## CoA 18:1

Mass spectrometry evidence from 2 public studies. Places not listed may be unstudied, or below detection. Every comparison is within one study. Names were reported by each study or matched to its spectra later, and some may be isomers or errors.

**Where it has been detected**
  cerebral cortex (Mus musculus): 1 study
  liver (Mus musculus): 1 study
  heart (Rattus norvegicus): 1 study
  liver (Rattus norvegicus): 1 study